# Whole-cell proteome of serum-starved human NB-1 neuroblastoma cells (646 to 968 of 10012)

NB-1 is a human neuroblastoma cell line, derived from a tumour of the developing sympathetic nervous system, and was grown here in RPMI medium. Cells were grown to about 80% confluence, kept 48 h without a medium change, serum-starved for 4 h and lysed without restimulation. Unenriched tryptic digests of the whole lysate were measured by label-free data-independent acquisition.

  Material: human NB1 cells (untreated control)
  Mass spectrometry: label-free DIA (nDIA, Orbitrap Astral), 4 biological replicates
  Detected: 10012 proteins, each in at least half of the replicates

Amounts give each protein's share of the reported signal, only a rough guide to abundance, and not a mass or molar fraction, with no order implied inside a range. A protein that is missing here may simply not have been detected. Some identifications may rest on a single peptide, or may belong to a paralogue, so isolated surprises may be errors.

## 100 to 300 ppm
gene	protein name
ABCF1	ATP-binding cassette sub-family F member 1
ACAA2	3-ketoacyl-CoA thiolase, mitochondrial
ADK	Adenosine kinase
ADSL	Adenylosuccinate lyase
ADSS2	Adenylosuccinate synthetase isozyme 2
AHSA1	Activator of 90 kDa heat shock protein ATPase homolog 1
AIF1	Allograft inflammatory factor 1
AIMP2	Aminoacyl tRNA synthase complex-interacting multifunctional protein 2
AIP	AH receptor-interacting protein
AKAP12	A-kinase anchor protein 12
ALDH2	Aldehyde dehydrogenase, mitochondrial
ANXA11	Annexin A11
AP1B1	AP-1 complex subunit beta-1
APEH	Acylamino-acid-releasing enzyme
API5	Apoptosis inhibitor 5
ARCN1	Coatomer subunit delta
ARF6	ADP-ribosylation factor 6
ARHGAP1	Rho GTPase-activating protein 1
ARPC1A	Actin-related protein 2/3 complex subunit 1A
ARPC1B	Actin-related protein 2/3 complex subunit 1B
ARPC2	Actin-related protein 2/3 complex subunit 2
ARPC3	Actin-related protein 2/3 complex subunit 3
ARPC5L	Actin-related protein 2/3 complex subunit 5-like protein
ATAD3A	ATPase family AAA domain-containing protein 3A
ATP1A3	Sodium/potassium-transporting ATPase subunit alpha-3
ATP1B1	Sodium/potassium-transporting ATPase subunit beta-1
ATP1B3	Sodium/potassium-transporting ATPase subunit beta-3
ATP5F1C	ATP synthase F(1) complex subunit gamma, mitochondrial
ATP5ME	ATP synthase F(0) complex subunit e, mitochondrial
ATP5MF	ATP synthase F(0) complex subunit f, mitochondrial
ATP5MK	ATP synthase F(0) complex subunit k, mitochondrial
ATP6V0D1	V-type proton ATPase subunit d 1
ATP6V1A	V-type proton ATPase catalytic subunit A
BCAP31	B-cell receptor-associated protein 31
BLMH	Bleomycin hydrolase
BOLA2	BolA-like protein 2
BUB3	Mitotic checkpoint protein BUB3
BZW2	eIF5-mimic protein 1
CARHSP1	Calcium-regulated heat-stable protein 1
CASP3	Caspase-3
CBX1	Chromobox protein homolog 1
CD63	CD63 antigen
CDC37	Hsp90 co-chaperone Cdc37
CDC42	Cell division control protein 42 homolog
CFL2	Cofilin-2
CHD4	Chromodomain-helicase-DNA-binding protein 4
CHMP4B	Charged multivesicular body protein 4b
CIRBP	Cold-inducible RNA-binding protein
CKAP4	Cytoskeleton-associated protein 4
CMC2	COX assembly mitochondrial protein 2 homolog
COPB1	Coatomer subunit beta
COPB2	Coatomer subunit beta'
COPE	Coatomer subunit epsilon
COPG1	Coatomer subunit gamma-1
COPS6	COP9 signalosome complex subunit 6
COPZ1	Coatomer subunit zeta-1
CORO1B	Coronin-1B
COX6C	Cytochrome c oxidase subunit 6C
COX7A2	Cytochrome c oxidase subunit 7A2, mitochondrial
CPNE1	Copine-1
CPNE3	Copine-3
CPSF6	Cleavage and polyadenylation specificity factor subunit 6
CRKL	Crk-like protein
CSNK2A1	Casein kinase II subunit alpha
CTBP2	C-terminal-binding protein 2
CTSB	Cathepsin B
CTSC	Dipeptidyl peptidase 1
CTTN	Src substrate cortactin
CUL4A	Cullin-4A
CUTA	Protein CutA
CYB5R1	NADH-cytochrome b5 reductase 1
CYC1	Cytochrome c1, heme protein, mitochondrial
CYFIP1	Cytoplasmic FMR1-interacting protein 1
DAD1	Dolichyl-diphosphooligosaccharide--protein glycosyltransferase subunit DAD1
DCTPP1	dCTP pyrophosphatase 1
DDX1	ATP-dependent RNA helicase DDX1
DDX42	ATP-dependent RNA helicase DDX42
DDX50	ATP-dependent RNA helicase DDX50
DEK	Protein DEK
DHX15	ATP-dependent RNA helicase DHX15
DLD	Dihydrolipoyl dehydrogenase, mitochondrial
DNAJA1	DnaJ homolog subfamily A member 1
DNAJB11	DnaJ homolog subfamily B member 11
DNM2	Dynamin-2
DPM1	Dolichol-phosphate mannosyltransferase subunit 1
DSTN	Destrin
DTYMK	Thymidylate kinase
DYNC1I2	Cytoplasmic dynein 1 intermediate chain 2
DYNC1LI1	Cytoplasmic dynein 1 light intermediate chain 1
DYNLL1	Dynein light chain 1, cytoplasmic
DYNLRB1	Dynein light chain roadblock-type 1
ECHS1	Enoyl-CoA hydratase, mitochondrial
EEF1A2	Elongation factor 1-alpha 2
EIF1AY	Eukaryotic translation initiation factor 1A, Y-chromosomal
EIF2S1	Eukaryotic translation initiation factor 2 subunit 1
EIF2S3	Eukaryotic translation initiation factor 2 subunit 3
EIF3C	Eukaryotic translation initiation factor 3 subunit C
EIF3D	Eukaryotic translation initiation factor 3 subunit D
EIF3F	Eukaryotic translation initiation factor 3 subunit F
EIF3H	Eukaryotic translation initiation factor 3 subunit H
EIF3I	Eukaryotic translation initiation factor 3 subunit I
EIF3L	Eukaryotic translation initiation factor 3 subunit L
EIF3M	Eukaryotic translation initiation factor 3 subunit M
EIF5B	Eukaryotic translation initiation factor 5B
ELOC	Elongin-C
EML4	Echinoderm microtubule-associated protein-like 4
ENAH	Protein enabled homolog
EPHX1	Epoxide hydrolase 1
EPRS1	Bifunctional glutamate/proline--tRNA ligase
ERO1A	ERO1-like protein alpha
ETFA	Electron transfer flavoprotein subunit alpha, mitochondrial
ETFB	Electron transfer flavoprotein subunit beta
FARSA	Phenylalanine--tRNA ligase alpha subunit
FARSB	Phenylalanine--tRNA ligase beta subunit
FBL	rRNA 2'-O-methyltransferase fibrillarin
FKBP2	Peptidyl-prolyl cis-trans isomerase FKBP2
FXR2	RNA-binding protein FXR2
G6PD	Glucose-6-phosphate 1-dehydrogenase
GET3	ATPase GET3
GLUD1	Glutamate dehydrogenase 1, mitochondrial
GNPDA1	Glucosamine-6-phosphate deaminase 1
GOT1	Aspartate aminotransferase, cytoplasmic
GSPT1	Eukaryotic peptide chain release factor GTP-binding subunit ERF3A
HACD3	Very-long-chain (3R)-3-hydroxyacyl-CoA dehydratase 3
HARS1	Histidine--tRNA ligase, cytoplasmic
HDAC1	Histone deacetylase 1
HDGFL2	Hepatoma-derived growth factor-related protein 2
HLA-A	HLA class I histocompatibility antigen, A alpha chain
HMGCS2	Hydroxymethylglutaryl-CoA synthase, mitochondrial
HNRNPF	Heterogeneous nuclear ribonucleoprotein F
HP1BP3	Heterochromatin protein 1-binding protein 3
HSD17B12	Very-long-chain 3-oxoacyl-CoA reductase
IARS2	Isoleucine--tRNA ligase, mitochondrial
IDE	Insulin-degrading enzyme
IFI16	Gamma-interferon-inducible protein 16
IL18R1	Interleukin-18 receptor 1
IMMT	MICOS complex subunit MIC60
IPO7	Importin-7
IQGAP1	Ras GTPase-activating-like protein IQGAP1
ISOC1	Isochorismatase domain-containing protein 1
ITGB1	Integrin beta-1
ITPA	Inosine triphosphate pyrophosphatase
JPT1	Jupiter microtubule associated homolog 1
KARS1	Lysine--tRNA ligase
KPNA2	Importin subunit alpha-1
LARP1	La-related protein 1
LCLAT1	Lysocardiolipin acyltransferase 1
LIMA1	LIM domain and actin-binding protein 1
LSM2	U6 snRNA-associated Sm-like protein LSm2
LSM3	U6 snRNA-associated Sm-like protein LSm3
LUC7L2	Putative RNA-binding protein Luc7-like 2
MAP1B	Microtubule-associated protein 1B
MAP1LC3B2/MAP1LC3B	Microtubule-associated protein 1 light chain 3 beta 2
MAT2B	Methionine adenosyltransferase 2 subunit beta
MCM6	DNA replication licensing factor MCM6
ME2	NAD-dependent malic enzyme, mitochondrial
MKI67	Proliferation marker protein Ki-67
MPST	3-mercaptopyruvate sulfurtransferase
MRPS27	Small ribosomal subunit protein mS27
MSI2	RNA-binding protein Musashi homolog 2
NAE1	NEDD8-activating enzyme E1 regulatory subunit
NAMPT	Nicotinamide phosphoribosyltransferase
NANS	N-acetylneuraminate-9-phosphate synthase
NAP1L4	Nucleosome assembly protein 1-like 4
NAPA	Alpha-soluble NSF attachment protein
NCBP1	Nuclear cap-binding protein subunit 1
NDUFA10	NADH dehydrogenase [ubiquinone] 1 alpha subcomplex subunit 10, mitochondrial
NDUFA11	NADH dehydrogenase [ubiquinone] 1 alpha subcomplex subunit 11
NDUFA4	Cytochrome c oxidase subunit NDUFA4
NDUFA8	NADH dehydrogenase [ubiquinone] 1 alpha subcomplex subunit 8
NDUFB3	NADH dehydrogenase [ubiquinone] 1 beta subcomplex subunit 3
NDUFS8	NADH dehydrogenase [ubiquinone] iron-sulfur protein 8, mitochondrial
NDUFV2	NADH dehydrogenase [ubiquinone] flavoprotein 2, mitochondrial
NIPSNAP1	Protein NipSnap homolog 1
NMT1	Glycylpeptide N-tetradecanoyltransferase 1
NOP56	Nucleolar protein 56
NOP58	Nucleolar protein 58
NPM3	Nucleoplasmin-3
NSF	Vesicle-fusing ATPase
NUDT5	ADP-sugar pyrophosphatase
NUMA1	Nuclear mitotic apparatus protein 1
NUP93	Nuclear pore complex protein Nup93
PABPC4	Polyadenylate-binding protein 4
PAFAH1B1	Platelet-activating factor acetylhydrolase IB subunit beta
PCMT1	Protein-L-isoaspartate(D-aspartate) O-methyltransferase
PCNA	Proliferating cell nuclear antigen
PDHB	Pyruvate dehydrogenase E1 component subunit beta, mitochondrial
PEPD	Xaa-Pro dipeptidase
PFAS	Phosphoribosylformylglycinamidine synthase
PFDN1	Prefoldin subunit 1
PFDN6	Prefoldin subunit 6
PFKL	ATP-dependent 6-phosphofructokinase, liver type
PFKP	ATP-dependent 6-phosphofructokinase, platelet type
PFN2	Profilin-2
PGAM5	Serine/threonine-protein phosphatase PGAM5, mitochondrial
PGLS	6-phosphogluconolactonase
PGRMC2	Membrane-associated progesterone receptor component 2
PIN1	Peptidyl-prolyl cis-trans isomerase NIMA-interacting 1
PITPNB	Phosphatidylinositol transfer protein beta isoform
PLBD1	Phospholipase B-like 1
PLIN3	Perilipin-3
PLOD3	Multifunctional procollagen lysine hydroxylase and glycosyltransferase LH3
PMVK	Phosphomevalonate kinase
PNN	Pinin
PPP2R2A	Serine/threonine-protein phosphatase 2A 55 kDa regulatory subunit B alpha isoform
PRPF8	Pre-mRNA-processing-splicing factor 8
PRPS2	Ribose-phosphate pyrophosphokinase 2
PSIP1	PC4 and SFRS1-interacting protein
PSMA2	Proteasome subunit alpha type-2
PSMB3	Proteasome subunit beta type-3
PSMB4	Proteasome subunit beta type-4
PSMB5	Proteasome subunit beta type-5
PSMB7	Proteasome subunit beta type-7
PSMC2	26S proteasome regulatory subunit 7
PSMD1	26S proteasome non-ATPase regulatory subunit 1
PSMD11	26S proteasome non-ATPase regulatory subunit 11
PSMD14	26S proteasome non-ATPase regulatory subunit 14
PSMD3	26S proteasome non-ATPase regulatory subunit 3
PSMD6	26S proteasome non-ATPase regulatory subunit 6
PSMD8	26S proteasome non-ATPase regulatory subunit 8
PSME2	Proteasome activator complex subunit 2
PSPC1	Paraspeckle component 1
PSPH	Phosphoserine phosphatase
PUF60	Poly(U)-binding-splicing factor PUF60
PYCR1	Pyrroline-5-carboxylate reductase 1, mitochondrial
PYGM	Glycogen phosphorylase, muscle form
QDPR	Dihydropteridine reductase
RAB14	Ras-related protein Rab-14
RAB18	Ras-related protein Rab-18
RAB1A	Ras-related protein Rab-1A
RAB35	Ras-related protein Rab-35
RAB3D	Ras-related protein Rab-3D
RAB6B	Ras-related protein Rab-6B
RAD23A	UV excision repair protein RAD23 homolog A
RALY	RNA-binding protein Raly
RARS1	Arginine--tRNA ligase, cytoplasmic
RBM39	RNA-binding protein 39
RCN1	Reticulocalbin-1
REEP5	Receptor expression-enhancing protein 5
RHEB	GTP-binding protein Rheb
RNPS1	RNA-binding protein with serine-rich domain 1
RO60	RNA-binding protein RO60
RPA1	Replication protein A 70 kDa DNA-binding subunit
RPA3	Replication protein A 14 kDa subunit
RPL30	Large ribosomal subunit protein eL30
RPL32	Large ribosomal subunit protein eL32
RPS27	Small ribosomal subunit protein eS27
RSL1D1	Ribosomal L1 domain-containing protein 1
RTRAF	RNA transcription, translation and transport factor protein
SAFB2	Scaffold attachment factor B2
SAR1A	Small COPII coat GTPase SAR1A
SDHB	Succinate dehydrogenase [ubiquinone] iron-sulfur subunit, mitochondrial
SEC11A	Signal peptidase complex catalytic subunit SEC11A
SEC24C	Protein transport protein Sec24C
SEC31A	Protein transport protein Sec31A
SEC61B	Protein transport protein Sec61 subunit beta
SELENBP1	Methanethiol oxidase
SERBP1	SERPINE1 mRNA-binding protein 1
SET	Protein SET
SF1	Splicing factor 1
SF3A1	Splicing factor 3A subunit 1
SF3A3	Splicing factor 3A subunit 3
SF3B2	Splicing factor 3B subunit 2
SFXN1	Sideroflexin-1
SGTA	Small glutamine-rich tetratricopeptide repeat-containing protein alpha
SH3BGRL	Adapter SH3BGRL
SLC1A5	Neutral amino acid transporter B(0)
SLC25A11	Mitochondrial 2-oxoglutarate/malate carrier protein
SLC25A13	Electrogenic aspartate/glutamate antiporter SLC25A13, mitochondrial
SLIRP	SRA stem-loop-interacting RNA-binding protein, mitochondrial
SNRNP70	U1 small nuclear ribonucleoprotein 70 kDa
SNRPE	Small nuclear ribonucleoprotein E
SNRPGP15	Putative small nuclear ribonucleoprotein G-like protein 15
SNX1	Sorting nexin-1
SOD2	Superoxide dismutase [Mn], mitochondrial
SPTBN1	Spectrin beta chain, non-erythrocytic 1
SRP72	Signal recognition particle subunit SRP72
SRRM2	Serine/arginine repetitive matrix protein 2
SRRT	Serrate RNA effector molecule homolog
SRSF6	Serine/arginine-rich splicing factor 6
SRSF9	Serine/arginine-rich splicing factor 9
STOML2	Stomatin-like protein 2, mitochondrial
STRAP	Serine-threonine kinase receptor-associated protein
STT3A	Dolichyl-diphosphooligosaccharide--protein glycosyltransferase subunit STT3A
SUMO1	Small ubiquitin-related modifier 1
TARS1	Threonine--tRNA ligase 1, cytoplasmic
TARS3	Threonine--tRNA ligase 2, cytoplasmic
TBCA	Tubulin-specific chaperone A
TIA1	Cytotoxic granule associated RNA binding protein TIA1
TIMM44	Mitochondrial import inner membrane translocase subunit TIM44
TMCO1	Calcium load-activated calcium channel
TMED10	Transmembrane emp24 domain-containing protein 10
TMEM167A	Protein kish-A
TMEM43	Transmembrane protein 43
TMX1	Thioredoxin-related transmembrane protein 1
TNPO2	Transportin-2
TOMM40	Mitochondrial import receptor subunit TOM40 homolog
TOP1	DNA topoisomerase 1
TOP2A	DNA topoisomerase 2-alpha
TOP2B	DNA topoisomerase 2-beta
TOR1AIP1	Torsin-1A-interacting protein 1
TP53I3	Quinone oxidoreductase PIG3
TPP2	Tripeptidyl-peptidase 2
TPT1	Translationally-controlled tumor protein
TUBB2B	Tubulin beta-2B chain
TXNRD1	Thioredoxin reductase 1, cytoplasmic
U2AF1	Splicing factor U2AF 35 kDa subunit
U2SURP	U2 snRNP-associated SURP motif-containing protein
UBA2	SUMO-activating enzyme subunit 2
UBE2L3	Ubiquitin-conjugating enzyme E2 L3
UBQLN2	Ubiquilin-2
UBQLN4	Ubiquilin-4
UFC1	Ubiquitin-fold modifier-conjugating enzyme 1
UFD1	Ubiquitin recognition factor in ER-associated degradation protein 1
UMPS	Uridine 5'-monophosphate synthase
UQCR10	Cytochrome b-c1 complex subunit 9
USP14	Ubiquitin carboxyl-terminal hydrolase 14
VAPA	Vesicle-associated membrane protein-associated protein A
VPS26A	Vacuolar protein sorting-associated protein 26A
WARS1	Tryptophan--tRNA ligase, cytoplasmic
WDR77	Methylosome protein WDR77
XPO5	Exportin-5
ZNF207	BUB3-interacting and GLEBS motif-containing protein ZNF207